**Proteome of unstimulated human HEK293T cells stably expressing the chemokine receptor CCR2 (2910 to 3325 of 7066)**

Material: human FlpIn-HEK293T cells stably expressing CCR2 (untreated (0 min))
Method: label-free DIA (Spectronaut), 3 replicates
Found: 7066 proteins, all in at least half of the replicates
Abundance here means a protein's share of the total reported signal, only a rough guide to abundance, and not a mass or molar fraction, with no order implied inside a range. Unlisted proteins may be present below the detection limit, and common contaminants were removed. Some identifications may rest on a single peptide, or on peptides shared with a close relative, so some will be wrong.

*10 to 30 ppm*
AACS (Acetoacetyl-CoA synthetase) [Q86V21]; ABCF3 (ATP-binding cassette sub-family F member 3) [Q9NUQ8]; ACAA1 (3-ketoacyl-CoA thiolase, peroxisomal) [P09110]; ACSS1 (Acetyl-coenzyme A synthetase 2-like, mitochondrial) [Q9NUB1]; ACTMAP (Actin maturation protease) [Q5BKX5]; ACTR10 (Actin-related protein 10) [Q9NZ32]; ADNP (Activity-dependent neuroprotector homeobox protein) [Q9H2P0]; AK3 (GTP:AMP phosphotransferase AK3, mitochondrial) [Q9UIJ7]; AKAP9 (A-kinase anchor protein 9) [Q99996]; ANAPC4 (Anaphase-promoting complex subunit 4) [Q9UJX5]; ANK3 (Ankyrin-3) [Q12955]; ANKLE2 (Ankyrin repeat and LEM domain-containing protein 2) [Q86XL3]; ANKZF1 (tRNA endonuclease ANKZF1) [Q9H8Y5]; ANXA4 (Annexin A4) [P09525]; AP1S1 (AP-1 complex subunit sigma-1A) [P61966]; AP2A2 (AP-2 complex subunit alpha-2) [O94973]; AP2S1 (AP-2 complex subunit sigma) [P53680].
APIP (Methylthioribulose-1-phosphate dehydratase) [Q96GX9]; ARAF (Serine/threonine-protein kinase A-Raf) [P10398]; ARG2 (Arginase-2, mitochondrial) [P78540]; ARGLU1 (Arginine and glutamate-rich protein 1) [Q9NWB6]; ARHGEF7 (Rho guanine nucleotide exchange factor 7) [Q14155]; ARIH2 (E3 ubiquitin-protein ligase ARIH2) [O95376]; ARL8B (ADP-ribosylation factor-like protein 8B) [Q9NVJ2]; ARMC1 (Armadillo repeat-containing protein 1) [Q9NVT9]; ARRB2 (Beta-arrestin-2) [P32121]; ASCC3 (Activating signal cointegrator 1 complex subunit 3) [Q8N3C0]; ASH2L (Set1/Ash2 histone methyltransferase complex subunit ASH2) [Q9UBL3]; ATE1 (Arginyl-tRNA--protein transferase 1) [O95260]; ATG3 (Ubiquitin-like-conjugating enzyme ATG3) [Q9NT62]; ATG5 (Autophagy protein 5) [Q9H1Y0]; ATP13A1 (Endoplasmic reticulum transmembrane helix translocase) [Q9HD20]; AURKB (Aurora kinase B) [Q96GD4]; B2M (Beta-2-microglobulin) [P61769].
B4GAT1 (Beta-1,4-glucuronyltransferase 1) [O43505]; BAIAP2 (BAR/IMD domain-containing adapter protein 2) [Q9UQB8]; BAZ1A (Bromodomain adjacent to zinc finger domain protein 1A) [Q9NRL2]; BCKDHA (2-oxoisovalerate dehydrogenase subunit alpha, mitochondrial) [P12694]; BCS1L (Mitochondrial chaperone BCS1) [Q9Y276]; BIN3 (Bridging integrator 3) [Q9NQY0]; BIRC6 (Dual E2 ubiquitin-conjugating enzyme/E3 ubiquitin-protein ligase BIRC6) [Q9NR09]; BNIP1 (Vesicle transport protein SEC20) [Q12981]; BORCS5 (BLOC-1-related complex subunit 5) [Q969J3]; C11orf98 (Uncharacterized protein C11orf98) [E9PRG8]; C9orf78 (Splicing factor C9orf78) [Q9NZ63]; CACNG6 (Voltage-dependent calcium channel gamma-6 subunit) [Q9BXT2]; CASK (Peripheral plasma membrane protein CASK) [O14936]; CAV1 (Caveolin-1) [Q03135]; CBX1 (Chromobox protein homolog 1) [P83916]; CCZ1B/CCZ1 (Vacuolar fusion protein CCZ1 homolog B) [P86790]; CD44 (CD44 antigen) [P16070].
CD59 (CD59 glycoprotein) [P13987]; CDC23 (Cell division cycle protein 23 homolog) [Q9UJX2]; CDC40 (Pre-mRNA-processing factor 17) [O60508]; CDC45 (Cell division control protein 45 homolog) [O75419]; CDK12 (Cyclin-dependent kinase 12) [Q9NYV4]; CDK6 (Cyclin-dependent kinase 6) [Q00534]; CDK7 (Cyclin-dependent kinase 7) [P50613]; CDKAL1 (Threonylcarbamoyladenosine tRNA methylthiotransferase) [Q5VV42]; CDKN2AIPNL (CDKN2AIP N-terminal-like protein) [Q96HQ2]; CHAC2 (Glutathione-specific gamma-glutamylcyclotransferase 2) [Q8WUX2]; CHCHD1 (Small ribosomal subunit protein mS37) [Q96BP2]; CHD1 (Chromodomain-helicase-DNA-binding protein 1) [O14646]; CHD8 (Chromodomain-helicase-DNA-binding protein 8) [Q9HCK8]; CHID1 (Chitinase domain-containing protein 1) [Q9BWS9]; CHMP3 (Charged multivesicular body protein 3) [Q9Y3E7]; CHMP7 (Charged multivesicular body protein 7) [Q8WUX9]; CKS1B (Cyclin-dependent kinases regulatory subunit 1) [P61024].
CLCC1 (Chloride channel CLIC-like protein 1) [Q96S66]; CLPP (ATP-dependent Clp protease proteolytic subunit, mitochondrial) [Q16740]; CMAS (N-acylneuraminate cytidylyltransferase) [Q8NFW8]; CMC2 (COX assembly mitochondrial protein 2 homolog) [Q9NRP2]; COA3 (Cytochrome c oxidase assembly factor 3 homolog, mitochondrial) [Q9Y2R0]; COG2 (Conserved oligomeric Golgi complex subunit 2) [Q14746]; COG3 (Conserved oligomeric Golgi complex subunit 3) [Q96JB2]; COG5 (Conserved oligomeric Golgi complex subunit 5) [Q9UP83]; COG7 (Conserved oligomeric Golgi complex subunit 7) [P83436]; COMMD9 (COMM domain-containing protein 9) [Q9P000]; COPE (Coatomer subunit epsilon) [O14579]; COX15 (Heme A synthase COX15) [Q7KZN9]; CPPED1 (Serine/threonine-protein phosphatase CPPED1) [Q9BRF8]; CPT2 (Carnitine O-palmitoyltransferase 2, mitochondrial) [P23786]; CRBN (Protein cereblon) [Q96SW2]; CRK (Adapter molecule crk) [P46108]; CRLF3 (Cytokine receptor-like factor 3) [Q8IUI8].
CRTC2 (CREB-regulated transcription coactivator 2) [Q53ET0]; CTDSPL2 (CTD small phosphatase-like protein 2) [Q05D32]; CTNNA2 (Catenin alpha-2) [P26232]; CUTC (Copper homeostasis protein cutC homolog) [Q9NTM9]; DCAF16 (DDB1- and CUL4-associated factor 16) [Q9NXF7]; DCK (Deoxycytidine kinase) [P27707]; DCPS (m7GpppX diphosphatase) [Q96C86]; DDB2 (DNA damage-binding protein 2) [Q92466]; DDX41 (Probable ATP-dependent RNA helicase DDX41) [Q9UJV9]; DDX51 (ATP-dependent RNA helicase DDX51) [Q8N8A6]; DDX55 (ATP-dependent RNA helicase DDX55) [Q8NHQ9]; DHRS7 (Dehydrogenase/reductase SDR family member 7) [Q9Y394]; DHX37 (Probable ATP-dependent RNA helicase DHX37) [Q8IY37]; DLG3 (Disks large homolog 3) [Q92796]; DNAJC1 (DnaJ homolog subfamily C member 1) [Q96KC8]; DPCD (Protein DPCD) [Q9BVM2]; DPH2 (2-(3-amino-3-carboxypropyl)histidine synthase subunit 2) [Q9BQC3].
DPP9 (Dipeptidyl peptidase 9) [Q86TI2]; DST (Dystonin) [Q03001]; EGLN1 (Egl nine homolog 1) [Q9GZT9]; EHD3 (EH domain-containing protein 3) [Q9NZN3]; ELMOD2 (ELMO domain-containing protein 2) [Q8IZ81]; ELOA (Elongin-A) [Q14241]; EMC6 (ER membrane protein complex subunit 6) [Q9BV81]; EML2 (Echinoderm microtubule-associated protein-like 2) [O95834]; EPCAM (Epithelial cell adhesion molecule) [P16422]; EPHA7 (Ephrin type-A receptor 7) [Q15375]; ERC1 (ELKS/Rab6-interacting/CAST family member 1) [Q8IUD2]; ERGIC1 (Endoplasmic reticulum-Golgi intermediate compartment protein 1) [Q969X5]; ERI3 (ERI1 exoribonuclease 3) [O43414]; ERMP1 (Endoplasmic reticulum metallopeptidase 1) [Q7Z2K6]; ESPL1 (Separin) [Q14674]; EXOC2 (Exocyst complex component 2) [Q96KP1]; EXOC3 (Exocyst complex component 3) [O60645].
EXOC4 (Exocyst complex component 4) [Q96A65]; FAIM (Fas apoptotic inhibitory molecule 1) [Q9NVQ4]; FAM111B (Serine protease FAM111B) [Q6SJ93]; FAM184A (Protein FAM184A) [Q8NB25]; FAM241B (Protein FAM241B) [Q96D05]; FBXL15 (F-box/LRR-repeat protein 15) [Q9H469]; FERMT2 (Fermitin family homolog 2) [Q96AC1]; FIBP (Acidic fibroblast growth factor intracellular-binding protein) [O43427]; FKBP11 (Peptidyl-prolyl cis-trans isomerase FKBP11) [Q9NYL4]; FMC1 (Protein FMC1 homolog) [Q96HJ9]; FOXC1 (Forkhead box protein C1) [Q12948]; FOXK1 (Forkhead box protein K1) [P85037]; FOXRED2 (FAD-dependent oxidoreductase domain-containing protein 2) [Q8IWF2]; FUCA1 (Tissue alpha-L-fucosidase) [P04066]; GAMT (Guanidinoacetate N-methyltransferase) [Q14353]; GAPDHS (Glyceraldehyde-3-phosphate dehydrogenase, testis-specific) [O14556]; GCHFR (GTP cyclohydrolase 1 feedback regulatory protein) [P30047].
GEMIN5 (Gem-associated protein 5) [Q8TEQ6]; GGA3 (ADP-ribosylation factor-binding protein GGA3) [Q9NZ52]; GID8 (Glucose-induced degradation protein 8 homolog) [Q9NWU2]; GINS2 (DNA replication complex GINS protein PSF2) [Q9Y248]; GLDC (Glycine dehydrogenase (decarboxylating), mitochondrial) [P23378]; GLE1 (mRNA export factor GLE1) [Q53GS7]; GLG1 (Golgi apparatus protein 1) [Q92896]; GMNN (Geminin) [O75496]; GNA13 (Guanine nucleotide-binding protein subunit alpha-13) [Q14344]; GNG4 (Guanine nucleotide-binding protein G(I)/G(S)/G(O) subunit gamma-4) [P50150]; GNL3L (Guanine nucleotide-binding protein-like 3-like protein) [Q9NVN8]; GOLGB1 (Golgin subfamily B member 1) [Q14789]; GPX1 (Glutathione peroxidase 1) [P07203]; GRIPAP1 (GRIP1-associated protein 1) [Q4V328]; GRK2 (Beta-adrenergic receptor kinase 1) [P25098]; HECTD1 (E3 ubiquitin-protein ligase HECTD1) [Q9ULT8]; HIGD1A (HIG1 domain family member 1A, mitochondrial) [Q9Y241].
HIP1R (Huntingtin-interacting protein 1-related protein) [O75146]; HLA-B (HLA class I histocompatibility antigen, B alpha chain) [P01889]; HMGN5 (High mobility group nucleosome-binding domain-containing protein 5) [P82970]; HMOX2 (Heme oxygenase 2) [P30519]; HOMER1 (Homer protein homolog 1) [Q86YM7]; HOXB9 (Homeobox protein Hox-B9) [P17482]; HS1BP3 (HCLS1-binding protein 3) [Q53T59]; HSP90AB4P (Putative heat shock protein HSP 90-beta 4) [Q58FF6]; ICMT (Protein-S-isoprenylcysteine O-methyltransferase) [O60725]; IFT25 (Intraflagellar transport protein 25 homolog) [Q9Y547]; IKBKB (Inhibitor of nuclear factor kappa-B kinase subunit beta) [O14920]; INCENP (Inner centromere protein) [Q9NQS7]; INTS1 (Integrator complex subunit 1) [Q8N201]; INTS13 (Integrator complex subunit 13) [Q9NVM9]; IQGAP3 (Ras GTPase-activating-like protein IQGAP3) [Q86VI3]; ITGA1 (Integrin alpha-1) [P56199]; ITPK1 (Inositol-tetrakisphosphate 1-kinase) [Q13572].
ITPR3 (Inositol 1,4,5-trisphosphate-gated calcium channel ITPR3) [Q14573]; IVD (Isovaleryl-CoA dehydrogenase, mitochondrial) [P26440]; KIF3A (Kinesin-like protein KIF3A) [Q9Y496]; KNSTRN (Small kinetochore-associated protein) [Q9Y448]; KRI1 (Protein KRI1 homolog) [Q8N9T8]; KTI12 (Protein KTI12 homolog) [Q96EK9]; LAMB1 (Laminin subunit beta-1) [P07942]; LAMC1 (Laminin subunit gamma-1) [P11047]; LAMTOR3 (Ragulator complex protein LAMTOR3) [Q9UHA4]; LCMT2 (tRNA wybutosine-synthesizing protein 4) [O60294]; LNPEP (Leucyl-cystinyl aminopeptidase) [Q9UIQ6]; LPP (Lipoma-preferred partner) [Q93052]; LRRC57 (Leucine-rich repeat-containing protein 57) [Q8N9N7]; LSM1 (U6 snRNA-associated Sm-like protein LSm1) [O15116]; LSM7 (U6 snRNA-associated Sm-like protein LSm7) [Q9UK45]; LYPLAL1 (Lysophospholipase-like protein 1) [Q5VWZ2]; MACROD1 (ADP-ribose glycohydrolase MACROD1) [Q9BQ69].
MAD2L1 (Mitotic spindle assembly checkpoint protein MAD2A) [Q13257]; MAIP1 (m-AAA protease-interacting protein 1, mitochondrial) [Q8WWC4]; MARCHF5 (E3 ubiquitin-protein ligase MARCHF5) [Q9NX47]; MCAM (Cell surface glycoprotein MUC18) [P43121]; MCL1 (Induced myeloid leukemia cell differentiation protein Mcl-1) [Q07820]; MEAF6 (Chromatin modification-related protein MEAF6) [Q9HAF1]; MED10 (Mediator of RNA polymerase II transcription subunit 10) [Q9BTT4]; MED27 (Mediator of RNA polymerase II transcription subunit 27) [Q6P2C8]; METTL13 (eEF1A lysine and N-terminal methyltransferase) [Q8N6R0]; MFSD10 (Major facilitator superfamily domain-containing protein 10) [Q14728]; MIA3 (Transport and Golgi organization protein 1 homolog) [Q5JRA6]; MICOS13 (MICOS complex subunit MIC13) [Q5XKP0]; MINPP1 (Multiple inositol polyphosphate phosphatase 1) [Q9UNW1]; MPP1 (55 kDa erythrocyte membrane protein) [Q00013]; MRPL42 (Large ribosomal subunit protein mL42) [Q9Y6G3]; MRPS12 (Small ribosomal subunit protein uS12m) [O15235]; MRPS14 (Small ribosomal subunit protein uS14m) [O60783].
MRPS21 (Small ribosomal subunit protein bS21m) [P82921]; MRPS33 (Small ribosomal subunit protein mS33) [Q9Y291]; MSH3 (DNA mismatch repair protein Msh3) [P20585]; MTCH1 (Mitochondrial carrier homolog 1) [Q9NZJ7]; MTMR1 (Phosphatidylinositol-3-phosphate phosphatase MTMR1) [Q13613]; MTMR6 (Phosphatidylinositol-3,5-bisphosphate 3-phosphatase MTMR6) [Q9Y217]; MVD (Diphosphomevalonate decarboxylase) [P53602]; MVK (Mevalonate kinase) [Q03426]; MYD88 (Myeloid differentiation primary response protein MyD88) [Q99836]; MZT1 (Mitotic-spindle organizing protein 1) [Q08AG7]; NADK2 (NAD kinase 2, mitochondrial) [Q4G0N4]; NAF1 (H/ACA ribonucleoprotein complex non-core subunit NAF1) [Q96HR8]; NCK1 (SH2/SH3 adapter protein NCK1) [P16333]; NCOA4 (Nuclear receptor coactivator 4) [Q13772]; NDC80 (Kinetochore protein NDC80 homolog) [O14777]; NDUFA3 (NADH dehydrogenase [ubiquinone] 1 alpha subcomplex subunit 3) [O95167]; NDUFC2 (NADH dehydrogenase [ubiquinone] 1 subunit C2) [O95298].
NECAP2 (Adaptin ear-binding coat-associated protein 2) [Q9NVZ3]; NEK9 (Serine/threonine-protein kinase Nek9) [Q8TD19]; NFATC2IP (NFATC2-interacting protein) [Q8NCF5]; NFYC (Nuclear transcription factor Y subunit gamma) [Q13952]; NIP7 (60S ribosome subunit biogenesis protein NIP7 homolog) [Q9Y221]; NMD3 (60S ribosomal export protein NMD3) [Q96D46]; NME3 (Nucleoside diphosphate kinase 3) [Q13232]; NPC1 (NPC intracellular cholesterol transporter 1) [O15118]; NR3C1 (Glucocorticoid receptor) [P04150]; NRM (Nurim) [Q8IXM6]; NSMCE3 (Non-structural maintenance of chromosomes element 3 homolog) [Q96MG7]; NSUN5 (28S rRNA (cytosine-C(5))-methyltransferase) [Q96P11]; NT5C (5'(3')-deoxyribonucleotidase, cytosolic type) [Q8TCD5]; NT5C2 (Cytosolic purine 5'-nucleotidase) [P49902]; NUDCD3 (NudC domain-containing protein 3) [Q8IVD9]; NUDT12 (NAD-capped RNA hydrolase NUDT12) [Q9BQG2]; NUF2 (Kinetochore protein Nuf2) [Q9BZD4].
NUP37 (Nucleoporin Nup37) [Q8NFH4]; OCIAD2 (OCIA domain-containing protein 2) [Q56VL3]; OCLN (Occludin) [Q16625]; OCRL (Inositol polyphosphate 5-phosphatase OCRL) [Q01968]; ORC2 (Origin recognition complex subunit 2) [Q13416]; OSBPL9 (Oxysterol-binding protein-related protein 9) [Q96SU4]; OTUD5 (OTU domain-containing protein 5) [Q96G74]; PAK1 (Serine/threonine-protein kinase PAK 1) [Q13153]; PALLD (Palladin) [Q8WX93]; PARD6B (Partitioning defective 6 homolog beta) [Q9BYG5]; PARG (Poly(ADP-ribose) glycohydrolase) [Q86W56]; PATL1 (Protein PAT1 homolog 1) [Q86TB9]; PAXBP1 (PAX3- and PAX7-binding protein 1) [Q9Y5B6]; PAXX (Protein PAXX) [Q9BUH6]; PC (Pyruvate carboxylase, mitochondrial) [P11498]; PCYOX1 (Prenylcysteine oxidase 1) [Q9UHG3]; PCYT2 (Ethanolamine-phosphate cytidylyltransferase) [Q99447].
PDK1 ([Pyruvate dehydrogenase (acetyl-transferring)] kinase isozyme 1, mitochondrial) [Q15118]; PDK3 ([Pyruvate dehydrogenase (acetyl-transferring)] kinase isozyme 3, mitochondrial) [Q15120]; PDLIM3 (PDZ and LIM domain protein 3) [Q53GG5]; PHKA1 (Phosphorylase b kinase regulatory subunit alpha, skeletal muscle isoform) [P46020]; PIP4K2B (Phosphatidylinositol 5-phosphate 4-kinase type-2 beta) [P78356]; PIR (Pirin) [O00625]; PLRG1 (Pleiotropic regulator 1) [O43660]; PML (Protein PML) [P29590]; POGLUT3 (Protein O-glucosyltransferase 3) [Q7Z4H8]; POGZ (Pogo transposable element with ZNF domain) [Q7Z3K3]; POLE (DNA polymerase epsilon catalytic subunit A) [Q07864]; POLE4 (DNA polymerase epsilon subunit 4) [Q9NR33]; POLR1B (DNA-directed RNA polymerase I subunit RPA2) [Q9H9Y6]; POLR2G (DNA-directed RNA polymerase II subunit RPB7) [P62487]; POLR2J (DNA-directed RNA polymerase II subunit RPB11-a) [P52435]; POLR3A (DNA-directed RNA polymerase III subunit RPC1) [O14802]; POLR3F (DNA-directed RNA polymerase III subunit RPC6) [Q9H1D9].
POMP (Proteasome maturation protein) [Q9Y244]; PPM1A (Protein phosphatase 1A) [P35813]; PPP1R2 (Protein phosphatase inhibitor 2) [P41236]; PPP2R5E (Serine/threonine-protein phosphatase 2A 56 kDa regulatory subunit epsilon isoform) [Q16537]; PPP6C (Serine/threonine-protein phosphatase 6 catalytic subunit) [O00743]; PPT2 (Lysosomal thioesterase PPT2) [Q9UMR5]; PRKAR2B (cAMP-dependent protein kinase type II-beta regulatory subunit) [P31323]; PRPSAP1 (Phosphoribosyl pyrophosphate synthase-associated protein 1) [Q14558]; PRXL2A (Peroxiredoxin-like 2A) [Q9BRX8]; PSMG2 (Proteasome assembly chaperone 2) [Q969U7]; PTGR3 (Prostaglandin reductase 3) [Q8N4Q0]; PTK7 (Inactive tyrosine-protein kinase 7) [Q13308]; PTMS (Parathymosin) [P20962]; PTPMT1 (Phosphatidylglycerophosphatase and protein-tyrosine phosphatase 1) [Q8WUK0]; PTPN9 (Tyrosine-protein phosphatase non-receptor type 9) [P43378]; PURB (Transcriptional regulator protein Pur-beta) [Q96QR8]; RAB12 (Ras-related protein Rab-12) [Q6IQ22].
RAB4A (Ras-related protein Rab-4A) [P20338]; RABEP1 (Rab GTPase-binding effector protein 1) [Q15276]; RABL3 (Rab-like protein 3) [Q5HYI8]; RAC3 (Ras-related C3 botulinum toxin substrate 3) [P60763]; RAI14 (Ankycorbin) [Q9P0K7]; RBM27 (RNA-binding protein 27) [Q9P2N5]; RBPMS (RNA-binding protein with multiple splicing) [Q93062]; RBX1 (E3 ubiquitin-protein ligase RBX1) [P62877]; REEP2 (Receptor expression-enhancing protein 2) [Q9BRK0]; RELCH (RAB11-binding protein RELCH) [Q9P260]; REPS1 (RalBP1-associated Eps domain-containing protein 1) [Q96D71]; RER1 (Protein RER1) [O15258]; REXO4 (RNA exonuclease 4) [Q9GZR2]; RHOT1 (Mitochondrial Rho GTPase 1) [Q8IXI2]; RIOK1 (Serine/threonine-protein kinase RIO1) [Q9BRS2]; RIOX1 (Ribosomal oxygenase 1) [Q9H6W3]; RMI2 (RecQ-mediated genome instability protein 2) [Q96E14].
RMND5A (E3 ubiquitin-protein transferase RMND5A) [Q9H871]; RNF114 (E3 ubiquitin-protein ligase RNF114) [Q9Y508]; RNF213 (E3 ubiquitin-protein ligase RNF213) [Q63HN8]; RNF220 (E3 ubiquitin-protein ligase RNF220) [Q5VTB9]; RNF25 (E3 ubiquitin-protein ligase RNF25) [Q96BH1]; ROCK2 (Rho-associated protein kinase 2) [O75116]; ROMO1 (Reactive oxygen species modulator 1) [P60602]; RPL29 (Large ribosomal subunit protein eL29) [P47914]; RPS19BP1 (Active regulator of SIRT1) [Q86WX3]; RRP8 (Ribosomal RNA-processing protein 8) [O43159]; RTF1 (RNA polymerase-associated protein RTF1 homolog) [Q92541]; RUFY1 (RUN and FYVE domain-containing protein 1) [Q96T51]; RWDD4 (RWD domain-containing protein 4) [Q6NW29]; S100A13 (Protein S100-A13) [Q99584]; SATB1 (DNA-binding protein SATB1) [Q01826]; SBF1 (Myotubularin-related protein 5) [O95248]; SCO1 (Protein SCO1 homolog, mitochondrial) [O75880].
SCYL1 (N-terminal kinase-like protein) [Q96KG9]; SDAD1 (Protein SDA1 homolog) [Q9NVU7]; SDF2L1 (Stromal cell-derived factor 2-like protein 1) [Q9HCN8]; SDF4 (45 kDa calcium-binding protein) [Q9BRK5]; SDHC (Succinate dehydrogenase cytochrome b560 subunit, mitochondrial) [Q99643]; SEC24B (Protein transport protein Sec24B) [O95487]; SEC61A1 (Protein transport protein Sec61 subunit alpha isoform 1) [P61619]; SEH1L (Nucleoporin SEH1) [Q96EE3]; SEPTIN6 (Septin-6) [Q14141]; SH3BGRL2 (SH3 domain-binding glutamic acid-rich-like protein 2) [Q9UJC5]; SHOC2 (Leucine-rich repeat protein SHOC-2) [Q9UQ13]; SKA3 (Spindle and kinetochore-associated protein 3) [Q8IX90]; SKP2 (S-phase kinase-associated protein 2) [Q13309]; SLC25A12 (Electrogenic aspartate/glutamate antiporter SLC25A12, mitochondrial) [O75746]; SLC38A2 (Sodium-coupled neutral amino acid symporter 2) [Q96QD8]; SLC4A1AP (Kanadaptin) [Q9BWU0]; SLC7A1 (High affinity cationic amino acid transporter 1) [P30825].
SLU7 (Pre-mRNA-splicing factor SLU7) [O95391]; SMAD1 (Mothers against decapentaplegic homolog 1) [Q15797]; SMARCD1 (SWI/SNF-related matrix-associated actin-dependent regulator of chromatin subfamily D member 1) [Q96GM5]; SMG8 (Nonsense-mediated mRNA decay factor SMG8) [Q8ND04]; SMIM20 (Small integral membrane protein 20) [Q8N5G0]; SNX4 (Sorting nexin-4) [O95219]; SNX6 (Sorting nexin-6) [Q9UNH7]; SNX9 (Sorting nexin-9) [Q9Y5X1]; SPCS3 (Signal peptidase complex subunit 3) [P61009]; SPEN (Msx2-interacting protein) [Q96T58]; SPNS1 (Protein spinster homolog 1) [Q9H2V7]; SPTBN2 (Spectrin beta chain, non-erythrocytic 2) [O15020]; SRGAP2 (SLIT-ROBO Rho GTPase-activating protein 2) [O75044]; SRGAP3 (SLIT-ROBO Rho GTPase-activating protein 3) [O43295]; SRP19 (Signal recognition particle 19 kDa protein) [P09132]; STAT3 (Signal transducer and activator of transcription 3) [P40763]; STAT5B (Signal transducer and activator of transcription 5B) [P51692].
STK3 (Serine/threonine-protein kinase 3) [Q13188]; STK39 (STE20/SPS1-related proline-alanine-rich protein kinase) [Q9UEW8]; STRBP (Spermatid perinuclear RNA-binding protein) [Q96SI9]; STRIP1 (Striatin-interacting protein 1) [Q5VSL9]; SUGP2 (SURP and G-patch domain-containing protein 2) [Q8IX01]; SUZ12 (Polycomb protein SUZ12) [Q15022]; SYNGR1 (Synaptogyrin-1) [O43759]; TAF7 (Transcription initiation factor TFIID subunit 7) [Q15545]; TARBP2 (RISC-loading complex subunit TARBP2) [Q15633]; TBL1XR1 (F-box-like/WD repeat-containing protein TBL1XR1) [Q9BZK7]; TBL2 (Transducin beta-like protein 2) [Q9Y4P3]; TCEAL4 (Transcription elongation factor A protein-like 4) [Q96EI5]; TDP1 (Tyrosyl-DNA phosphodiesterase 1) [Q9NUW8]; TFDP1 (Transcription factor Dp-1) [Q14186]; THEM6 (Protein THEM6) [Q8WUY1]; THTPA (Thiamine-triphosphatase) [Q9BU02]; TIMM17B (Mitochondrial import inner membrane translocase subunit Tim17-B) [O60830].
TMEM192 (Transmembrane protein 192) [Q8IY95]; TMEM214 (Transmembrane protein 214) [Q6NUQ4]; TMEM263 (Transmembrane protein 263) [Q8WUH6]; TMOD2 (Tropomodulin-2) [Q9NZR1]; TMT1A (Thiol S-methyltransferase TMT1A) [Q9H8H3]; TOM1 (Target of Myb1 membrane trafficking protein) [O60784]; TOMM5 (Mitochondrial import receptor subunit TOM5 homolog) [Q8N4H5]; TRAPPC5 (Trafficking protein particle complex subunit 5) [Q8IUR0]; TRIM33 (E3 ubiquitin-protein ligase TRIM33) [Q9UPN9]; TRMT61A (tRNA (adenine(58)-N(1))-methyltransferase catalytic subunit TRMT61A) [Q96FX7]; TSR2 (Pre-rRNA-processing protein TSR2 homolog) [Q969E8]; TTC5 (Tetratricopeptide repeat protein 5) [Q8N0Z6]; TUBB2A (Tubulin beta-2A chain) [Q13885]; UBAC2 (Ubiquitin-associated domain-containing protein 2) [Q8NBM4]; UBE2Q1 (Ubiquitin-conjugating enzyme E2 Q1) [Q7Z7E8]; UBE3B (Ubiquitin-protein ligase E3B) [Q7Z3V4]; UBE3C (Ubiquitin-protein ligase E3C) [Q15386].
UBE4A (Ubiquitin conjugation factor E4 A) [Q14139]; UBR5 (E3 ubiquitin-protein ligase UBR5) [O95071]; ULK3 (Serine/threonine-protein kinase ULK3) [Q6PHR2]; UQCR10 (Cytochrome b-c1 complex subunit 9) [Q9UDW1]; USP15 (Ubiquitin carboxyl-terminal hydrolase 15) [Q9Y4E8]; USP19 (Ubiquitin carboxyl-terminal hydrolase 19) [O94966]; USP4 (Ubiquitin carboxyl-terminal hydrolase 4) [Q13107]; USP47 (Ubiquitin carboxyl-terminal hydrolase 47) [Q96K76]; USP8 (Ubiquitin carboxyl-terminal hydrolase 8) [P40818]; UTP25 (U3 small nucleolar RNA-associated protein 25 homolog) [Q68CQ4]; UTP6 (U3 small nucleolar RNA-associated protein 6 homolog) [Q9NYH9]; VAC14 (Protein VAC14 homolog) [Q08AM6]; VAMP7 (Vesicle-associated membrane protein 7) [P51809]; VPS33A (Vacuolar protein sorting-associated protein 33A) [Q96AX1]; VPS51 (Vacuolar protein sorting-associated protein 51 homolog) [Q9UID3]; WDR26 (WD repeat-containing protein 26) [Q9H7D7]; WIPF2 (WAS/WASL-interacting protein family member 2) [Q8TF74].
XPO4 (Exportin-4) [Q9C0E2]; YIF1B (Protein YIF1B) [Q5BJH7]; YME1L1 (ATP-dependent zinc metalloprotease YME1L1) [Q96TA2]; YTHDC1 (YTH domain-containing protein 1) [Q96MU7]; ZC3H18 (Zinc finger CCCH domain-containing protein 18) [Q86VM9]; ZC3HC1 (Zinc finger C3HC-type protein 1) [Q86WB0]; ZMIZ2 (Zinc finger MIZ domain-containing protein 2) [Q8NF64]; ZNF346 (Zinc finger protein 346) [Q9UL40].